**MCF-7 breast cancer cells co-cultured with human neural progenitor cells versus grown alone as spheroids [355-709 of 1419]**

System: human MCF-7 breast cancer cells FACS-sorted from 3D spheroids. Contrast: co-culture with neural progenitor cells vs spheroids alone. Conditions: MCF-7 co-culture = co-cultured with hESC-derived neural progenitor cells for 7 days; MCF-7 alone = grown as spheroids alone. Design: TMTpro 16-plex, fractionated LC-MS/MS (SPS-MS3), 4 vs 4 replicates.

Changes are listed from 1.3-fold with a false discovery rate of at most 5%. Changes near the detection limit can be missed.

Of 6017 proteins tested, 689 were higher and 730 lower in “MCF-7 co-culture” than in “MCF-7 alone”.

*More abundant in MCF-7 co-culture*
- TBC1D9  1.8×, 4/4 agree, q=4e-06
- CBFA2T2  1.8×, 3/3 agree, q=0.03
- EPDR1  1.8×, 4/4 agree, q=0.01
- Q9BZD3  1.8×, 3/3 agree, q=0.0002
- PADI2  1.8×, 4/4 agree, q=0.004
- ALDH5A1  1.8×, 4/4 agree, q=1e-06
- TTC38  1.8×, 4/4 agree, q=0.002
- ANXA11  1.7×, 4/4 agree, q=3e-07
- PSIP1  1.7×, 4/4 agree, q=6e-05
- PTPRJ  1.7×, 3/3 agree, q=4e-05
- REEP5  1.7×, 4/4 agree, q=1e-05
- LEMD2  1.7×, 3/3 agree, q=0.0006
- GPRC5C  1.7×, 4/4 agree, q=0.0004
- ERAP1  1.7×, 4/4 agree, q=0.0001
- ACO2  1.7×, 4/4 agree, q=1e-07
- SPRYD4  1.7×, 4/4 agree, q=1e-05
- ACSF3  1.7×, 4/4 agree, q=3e-05
- GATA3  1.7×, 3/3 agree, q=6e-05
- SUN2  1.7×, 3/3 agree, q=0.0002
- ALDH4A1  1.7×, 4/4 agree, q=6e-07
- ACTR1B  1.7×, 4/4 agree, q=0.002
- UHRF1  1.7×, 4/4 agree, q=2e-05
- UAP1  1.7×, 4/4 agree, q=3e-06
- GSTA1  1.7×, 3/3 agree, q=0.003
- PCCA  1.7×, 4/4 agree, q=4e-06
- HDAC1  1.7×, 4/4 agree, q=9e-06
- SDK1  1.7×, 3/3 agree, q=0.01
- TOP1  1.7×, 4/4 agree, q=1e-06
- MCCC1  1.7×, 4/4 agree, q=9e-06
- BMERB1  1.7×, 3/3 agree, q=0.002
- TIMP1  1.7×, 4/4 agree, q=0.003
- ARL6IP4  1.7×, 4/4 agree, q=0.0002
- USF2  1.7×, 3/3 agree, q=0.002
- RAP1GAP  1.7×, 3/3 agree, q=7e-05
- MGST2  1.7×, 3/3 agree, q=0.04
- DNAJB2  1.7×, 3/3 agree, q=7e-05
- PRCP  1.7×, 4/4 agree, q=2e-06
- RAP2C  1.7×, 3/3 agree, q=2e-05
- HMGB3  1.7×, 4/4 agree, q=1e-06
- ATP5MG  1.7×, 4/4 agree, q=0.01
- RNF149  1.7×, 4/4 agree, q=0.006
- ANXA2  1.7×, 4/4 agree, q=2e-07
- BCKDK  1.7×, 4/4 agree, q=4e-05
- ACTR6  1.7×, 4/4 agree, q=0.0002
- MBD2  1.7×, 4/4 agree, q=5e-05
- B3GLCT  1.7×, 3/3 agree, q=0.0008
- PRELID3B  1.7×, 3/3 agree, q=0.03
- MLYCD  1.7×, 4/4 agree, q=4e-05
- EOLA2  1.7×, 3/3 agree, q=0.009
- CRYL1  1.7×, 4/4 agree, q=0.0005
- KLRG2  1.7×, 3/3 agree, q=0.002
- NFU1  1.7×, 4/4 agree, q=0.003
- CBX3  1.7×, 4/4 agree, q=8e-07
- ACADS  1.7×, 4/4 agree, q=0.0001
- TYSND1  1.7×, 4/4 agree, q=0.0008
- RBBP8NL  1.7×, 4/4 agree, q=0.03
- DHRS7  1.7×, 3/3 agree, q=0.03
- SHKBP1  1.7×, 4/4 agree, q=0.01
- HEXB  1.7×, 4/4 agree, q=1e-06
- NUDT12  1.7×, 4/4 agree, q=0.0004
- CTBS  1.7×, 3/3 agree, q=0.002
- SUB1  1.7×, 4/4 agree, q=6e-07
- SNRPB  1.7×, 4/4 agree, q=3e-05
- PITRM1  1.7×, 4/4 agree, q=3e-07
- DROSHA  1.7×, 3/3 agree, q=0.002
- FKBP7  1.7×, 4/4 agree, q=0.02
- RPS6KA5  1.6×, 4/4 agree, q=9e-05
- RCC1L  1.6×, 4/4 agree, q=0.004
- ALDH6A1  1.6×, 4/4 agree, q=3e-07
- PCDHGA4  1.6×, 3/3 agree, q=0.02
- BRCC3  1.6×, 4/4 agree, q=0.004
- NCOA5  1.6×, 4/4 agree, q=1e-06
- ADGRG6  1.6×, 3/3 agree, q=0.009
- FOXRED2  1.6×, 3/3 agree, q=0.01
- TGFB1  1.6×, 4/4 agree, q=0.02
- OSBPL8  1.6×, 4/4 agree, q=0.002
- DHPS  1.6×, 4/4 agree, q=0.0005
- KRT18  1.6×, 4/4 agree, q=5e-05
- HMGCS1  1.6×, 4/4 agree, q=3e-06
- SUCLA2  1.6×, 4/4 agree, q=4e-06
- RHPN2  1.6×, 4/4 agree, q=0.0001
- REEP6  1.6×, 4/4 agree, q=0.001
- MTMR3  1.6×, 3/3 agree, q=0.01
- NUCB2  1.6×, 4/4 agree, q=0.03
- PDHB  1.6×, 4/4 agree, q=8e-07
- HNRNPL  1.6×, 4/4 agree, q=3e-06
- NRP2  1.6×, 3/3 agree, q=0.03
- IVD  1.6×, 4/4 agree, q=3e-05
- CUSTOS  1.6×, 4/4 agree, q=0.0001
- EMC2  1.6×, 4/4 agree, q=0.0007
- CRY1  1.6×, 3/3 agree, q=0.003
- CA2  1.6×, 4/4 agree, q=0.0002
- THRAP3  1.6×, 4/4 agree, q=2e-07
- PC  1.6×, 4/4 agree, q=2e-06
- TRIM3  1.6×, 4/4 agree, q=0.0002
- ZNF143  1.6×, 3/3 agree, q=0.002
- TDRKH  1.6×, 3/3 agree, q=0.0001
- ASAH1  1.6×, 4/4 agree, q=0.001
- RABAC1  1.6×, 4/4 agree, q=6e-05
- QSOX1  1.6×, 4/4 agree, q=4e-05
- AGAP3  1.6×, 4/4 agree, q=0.005
- HEXA  1.6×, 4/4 agree, q=1e-05
- MET  1.6×, 4/4 agree, q=0.03
- SERPINB1  1.6×, 4/4 agree, q=8e-06
- TIGD3  1.6×, 3/3 agree, q=0.008
- ITGB5  1.6×, 4/4 agree, q=0.0007
- ANKIB1  1.6×, 3/3 agree, q=0.002
- SNRPA  1.6×, 4/4 agree, q=0.0005
- ZFX  1.6×, 4/4 agree, q=0.02
- OSBPL1A  1.6×, 4/4 agree, q=0.02
- CEP152  1.6×, 3/3 agree, q=0.01
- SULT1A1  1.6×, 4/4 agree, q=0.004
- SGSH  1.6×, 4/4 agree, q=0.0004
- ENTPD5  1.6×, 4/4 agree, q=0.0005
- SEPTIN6  1.6×, 4/4 agree, q=0.02
- MPHOSPH8  1.6×, 4/4 agree, q=0.005
- KLHL22  1.6×, 3/3 agree, q=0.03
- NARS2  1.6×, 3/3 agree, q=0.0002
- WDR46  1.6×, 4/4 agree, q=0.01
- PRPF38B  1.6×, 4/4 agree, q=1e-05
- BZW1  1.6×, 4/4 agree, q=2e-05
- RASSF5  1.6×, 3/3 agree, q=0.04
- MRPL39  1.6×, 4/4 agree, q=0.0009
- PARP9  1.6×, 4/4 agree, q=0.002
- HNRNPA1  1.5×, 4/4 agree, q=0.0002
- RSRC1  1.5×, 4/4 agree, q=0.003
- ASH1L  1.5×, 4/4 agree, q=0.01
- CFAP36  1.5×, 3/3 agree, q=0.03
- KNOP1  1.5×, 3/3 agree, q=0.03
- SFPQ  1.5×, 4/4 agree, q=8e-06
- H6PD  1.5×, 4/4 agree, q=7e-05
- ATRN  1.5×, 3/3 agree, q=0.01
- RTKN  1.5×, 4/4 agree, q=0.02
- LAMP1  1.5×, 4/4 agree, q=0.0006
- ACAD8  1.5×, 4/4 agree, q=0.0006
- TFRC  1.5×, 4/4 agree, q=1e-06
- UQCRC1  1.5×, 4/4 agree, q=0.0005
- SLC38A1  1.5×, 3/3 agree, q=0.05
- PDHA1  1.5×, 4/4 agree, q=1e-06
- SELENOO  1.5×, 4/4 agree, q=0.001
- MEAK7  1.5×, 4/4 agree, q=0.02
- GDPD3  1.5×, 3/3 agree, q=0.001
- TTC14  1.5×, 3/3 agree, q=0.05
- TECR  1.5×, 4/4 agree, q=0.01
- LMCD1  1.5×, 4/4 agree, q=0.0003
- DHCR7  1.5×, 3/3 agree, q=0.01
- AFF4  1.5×, 4/4 agree, q=0.0003
- HSD17B10  1.5×, 4/4 agree, q=6e-05
- IFIT3  1.5×, 4/4 agree, q=0.008
- POLE3  1.5×, 4/4 agree, q=0.001
- CTNNBL1  1.5×, 4/4 agree, q=2e-05
- DGCR8  1.5×, 3/3 agree, q=0.002
- HMGCL  1.5×, 4/4 agree, q=0.02
- ALCAM  1.5×, 4/4 agree, q=0.003
- FASN  1.5×, 4/4 agree, q=6e-07
- EMG1  1.5×, 4/4 agree, q=0.02
- RERE  1.5×, 3/3 agree, q=0.02
- FLOT2  1.5×, 4/4 agree, q=0.0007
- GALK2  1.5×, 3/3 agree, q=0.0007
- SIX5  1.5×, 4/4 agree, q=0.009
- ECE1  1.5×, 4/4 agree, q=0.006
- ITGA2  1.5×, 4/4 agree, q=0.009
- NDRG2  1.5×, 4/4 agree, q=0.001
- S100A6  1.5×, 4/4 agree, q=0.003
- FAM174B  1.5×, 3/3 agree, q=0.004
- CTSA  1.5×, 4/4 agree, q=8e-06
- COPB2  1.5×, 4/4 agree, q=5e-06
- RBM12B  1.5×, 4/4 agree, q=4e-05
- EIF2B2  1.5×, 4/4 agree, q=0.002
- SRSF7  1.5×, 4/4 agree, q=2e-05
- OXCT1  1.5×, 4/4 agree, q=4e-05
- ACOX3  1.5×, 4/4 agree, q=0.0006
- PRMT9  1.5×, 3/3 agree, q=0.03
- MRPL1  1.5×, 4/4 agree, q=0.0006
- NUDT22  1.5×, 3/3 agree, q=0.03
- IFTAP  1.5×, 3/3 agree, q=0.03
- MAN2B1  1.5×, 4/4 agree, q=5e-06

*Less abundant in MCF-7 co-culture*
- G6PD  1.8×, 4/4 agree, q=1e-07
- ACYP2  1.8×, 3/3 agree, q=0.03
- EPN1  1.8×, 4/4 agree, q=5e-06
- RGS3  1.8×, 3/3 agree, q=0.0005
- METTL26  1.8×, 4/4 agree, q=7e-05
- TMEM230  1.8×, 3/3 agree, q=0.01
- RPL15  1.8×, 4/4 agree, q=6e-07
- GEMIN8  1.8×, 3/3 agree, q=2e-05
- LAMC2  1.8×, 3/3 agree, q=0.001
- COA7  1.8×, 3/3 agree, q=0.0002
- LRRFIP2  1.8×, 4/4 agree, q=2e-06
- CNN2  1.8×, 4/4 agree, q=0.002
- TRAPPC6B  1.8×, 4/4 agree, q=0.0006
- AGFG2  1.8×, 4/4 agree, q=0.001
- WWOX  1.8×, 3/3 agree, q=0.0002
- ANXA3  1.8×, 4/4 agree, q=2e-07
- MAP2  1.8×, 3/3 agree, q=0.004
- PLPBP  1.8×, 4/4 agree, q=3e-05
- HS2ST1  1.8×, 4/4 agree, q=7e-05
- SPAG7  1.8×, 4/4 agree, q=0.0002
- CHRAC1  1.7×, 4/4 agree, q=0.01
- LMAN2L  1.7×, 3/3 agree, q=0.002
- HIKESHI  1.7×, 4/4 agree, q=4e-05
- MAST4  1.7×, 3/3 agree, q=0.007
- REEP4  1.7×, 3/3 agree, q=0.001
- MB21D2  1.7×, 4/4 agree, q=0.0002
- PSMD9  1.7×, 4/4 agree, q=8e-05
- CLIC1  1.7×, 4/4 agree, q=9e-06
- LYSMD1  1.7×, 3/3 agree, q=0.001
- PPIL1  1.7×, 4/4 agree, q=6e-06
- EPB41L4B  1.7×, 3/3 agree, q=1e-05
- TAX1BP3  1.7×, 4/4 agree, q=0.0001
- SAMM50  1.7×, 4/4 agree, q=0.002
- POP4  1.7×, 4/4 agree, q=0.0005
- NUDCD2  1.7×, 4/4 agree, q=0.0002
- DDX52  1.7×, 4/4 agree, q=0.0002
- ABCD3  1.7×, 3/3 agree, q=0.01
- PSMG4  1.7×, 3/3 agree, q=0.003
- DHRS11  1.7×, 4/4 agree, q=0.003
- GSTM3  1.7×, 4/4 agree, q=2e-05
- WARS1  1.7×, 4/4 agree, q=3e-07
- POM121  1.7×, 3/3 agree, q=0.02
- SEC61B  1.7×, 3/3 agree, q=0.02
- FABP5  1.7×, 4/4 agree, q=0.0002
- DDX51  1.7×, 4/4 agree, q=0.0001
- AARS1  1.7×, 4/4 agree, q=2e-07
- UQCRB  1.7×, 4/4 agree, q=0.0009
- PIN1  1.7×, 4/4 agree, q=5e-05
- ADK  1.7×, 4/4 agree, q=8e-07
- MCM3AP  1.7×, 4/4 agree, q=0.0004
- VPS29  1.7×, 4/4 agree, q=0.02
- RAB8A  1.7×, 4/4 agree, q=0.001
- FUBP1  1.7×, 4/4 agree, q=0.0003
- GARS1  1.7×, 4/4 agree, q=6e-07
- PSMG2  1.7×, 4/4 agree, q=0.0003
- RBCK1  1.7×, 3/3 agree, q=0.01
- NUP58  1.7×, 4/4 agree, q=0.0004
- NUTF2  1.7×, 4/4 agree, q=4e-06
- ATP6V1F  1.7×, 4/4 agree, q=0.0009
- GEMIN2  1.7×, 3/3 agree, q=0.002
- KGD4  1.7×, 4/4 agree, q=2e-05
- SUMO3  1.7×, 3/3 agree, q=0.009
- MED29  1.7×, 3/3 agree, q=0.006
- OGFOD1  1.7×, 4/4 agree, q=6e-06
- CCDC91  1.7×, 3/3 agree, q=0.002
- AK2  1.7×, 4/4 agree, q=1e-05
- KCTD15  1.7×, 4/4 agree, q=0.002
- GXYLT1  1.7×, 4/4 agree, q=0.003
- SH2D4A  1.7×, 4/4 agree, q=8e-05
- SRXN1  1.7×, 3/3 agree, q=0.02
- CTSD  1.7×, 4/4 agree, q=2e-07
- NAA15  1.6×, 4/4 agree, q=2e-06
- PSME4  1.6×, 4/4 agree, q=0.0007
- TMED2  1.6×, 4/4 agree, q=9e-05
- DEPTOR  1.6×, 4/4 agree, q=0.0001
- P4HTM  1.6×, 4/4 agree, q=0.0008
- MRTO4  1.6×, 4/4 agree, q=1e-05
- UBE2V2  1.6×, 4/4 agree, q=0.0008
- RPL28  1.6×, 4/4 agree, q=0.002
- INPP4B  1.6×, 4/4 agree, q=0.0001
- RER1  1.6×, 3/3 agree, q=0.008
- ARMC9  1.6×, 4/4 agree, q=8e-05
- RPL13  1.6×, 4/4 agree, q=0.0002
- UBE2G1  1.6×, 4/4 agree, q=7e-05
- PFDN5  1.6×, 4/4 agree, q=0.0004
- PSPH  1.6×, 4/4 agree, q=8e-06
- PAFAH1B3  1.6×, 4/4 agree, q=0.0003
- ARPC3  1.6×, 4/4 agree, q=0.0006
- NUDT15  1.6×, 4/4 agree, q=0.002
- MINPP1  1.6×, 4/4 agree, q=0.0001
- DBT  1.6×, 4/4 agree, q=0.002
- UBE2N  1.6×, 4/4 agree, q=2e-06
- IFT20  1.6×, 3/3 agree, q=0.008
- CBS  1.6×, 4/4 agree, q=1e-05
- CDC42BPG  1.6×, 4/4 agree, q=3e-05
- RPS13  1.6×, 4/4 agree, q=6e-06
- IRGQ  1.6×, 4/4 agree, q=1e-05
- GRB2  1.6×, 4/4 agree, q=0.0002
- KSR1  1.6×, 4/4 agree, q=0.02
- LLGL2  1.6×, 4/4 agree, q=6e-07
- IAH1  1.6×, 4/4 agree, q=2e-05
- MAPT  1.6×, 4/4 agree, q=2e-05
- CRCP  1.6×, 3/3 agree, q=0.005
- LACTB  1.6×, 4/4 agree, q=2e-06
- TPM1  1.6×, 4/4 agree, q=1e-05
- ZNF316  1.6×, 3/3 agree, q=0.04
- ERI1  1.6×, 3/3 agree, q=0.002
- CLIC4  1.6×, 4/4 agree, q=2e-06
- SF1  1.6×, 4/4 agree, q=6e-05
- ZNF746  1.6×, 3/3 agree, q=0.006
- HINT2  1.6×, 4/4 agree, q=0.0004
- UBXN1  1.6×, 4/4 agree, q=3e-05
- ARPC5  1.6×, 4/4 agree, q=8e-05
- RPL29  1.6×, 3/3 agree, q=0.02
- POLD4  1.6×, 3/3 agree, q=0.02
- PRDX5  1.6×, 4/4 agree, q=1e-06
- CDC25C  1.6×, 3/3 agree, q=0.0001
- SDSL  1.6×, 4/4 agree, q=4e-05
- HGS  1.6×, 4/4 agree, q=9e-06
- MRPL38  1.6×, 4/4 agree, q=0.0005
- RPS10  1.6×, 3/3 agree, q=0.0002
- RNF41  1.6×, 3/3 agree, q=0.001
- SMAP2  1.6×, 4/4 agree, q=0.0003
- NCOA4  1.6×, 3/3 agree, q=0.03
- SPG11  1.6×, 3/3 agree, q=0.007
- NUDT3  1.6×, 4/4 agree, q=3e-05
- VAPB  1.6×, 4/4 agree, q=0.002
- CHURC1  1.6×, 3/3 agree, q=0.02
- CMSS1  1.6×, 4/4 agree, q=0.0005
- GRPEL1  1.6×, 4/4 agree, q=0.0009
- ADA  1.6×, 4/4 agree, q=0.0003
- FIS1  1.6×, 4/4 agree, q=7e-05
- WIPF2  1.6×, 4/4 agree, q=6e-05
- BTF3L4  1.6×, 4/4 agree, q=5e-06
- TES  1.6×, 4/4 agree, q=1e-05
- CCND1  1.6×, 3/3 agree, q=0.002
- RGS10  1.6×, 4/4 agree, q=0.0003
- NOP56  1.6×, 4/4 agree, q=1e-05
- UBAC1  1.6×, 3/3 agree, q=0.003
- MACROH2A2  1.6×, 3/3 agree, q=2e-05
- KANSL1  1.6×, 3/3 agree, q=0.001
- SCAF1  1.6×, 4/4 agree, q=8e-05
- RAP1GAP2  1.6×, 3/3 agree, q=0.04
- DCTD  1.6×, 4/4 agree, q=0.002
- NR2C2AP  1.6×, 4/4 agree, q=0.002
- CRKL  1.6×, 4/4 agree, q=9e-06
- BOLA1  1.6×, 3/3 agree, q=0.0008
- RAB11FIP1  1.5×, 4/4 agree, q=5e-06
- LIN7C  1.5×, 4/4 agree, q=0.01
- SH3GLB2  1.5×, 4/4 agree, q=5e-06
- RPL34  1.5×, 4/4 agree, q=0.006
- METTL16  1.5×, 4/4 agree, q=3e-06
- EPB41L1  1.5×, 4/4 agree, q=1e-05
- RABIF  1.5×, 4/4 agree, q=7e-05
- PRPF6  1.5×, 4/4 agree, q=7e-06
- PRPF3  1.5×, 4/4 agree, q=2e-05
- CCDC59  1.5×, 3/3 agree, q=0.001
- SSBP1  1.5×, 4/4 agree, q=3e-05
- MYO1B  1.5×, 4/4 agree, q=0.0002
- RBM3  1.5×, 4/4 agree, q=6e-06
- ME1  1.5×, 4/4 agree, q=6e-06
- SUMO1  1.5×, 4/4 agree, q=0.0004
- TAB2  1.5×, 3/3 agree, q=0.007
- ZBTB1  1.5×, 3/3 agree, q=0.04
- TPRN  1.5×, 4/4 agree, q=0.0009
- DUSP11  1.5×, 3/3 agree, q=0.007
- C6orf132  1.5×, 3/3 agree, q=0.02
- CPE  1.5×, 3/3 agree, q=0.03
- RPS12  1.5×, 4/4 agree, q=0.009
- BAX  1.5×, 4/4 agree, q=0.0002
- ARF6  1.5×, 4/4 agree, q=4e-05
- DPCD  1.5×, 4/4 agree, q=0.0006
- NOP9  1.5×, 4/4 agree, q=0.007
- UBTD2  1.5×, 3/3 agree, q=0.03
- ELP3  1.5×, 4/4 agree, q=0.001
- PIAS1  1.5×, 3/3 agree, q=0.04
- SAMD4A  1.5×, 4/4 agree, q=0.04
- GCN1  1.5×, 4/4 agree, q=5e-06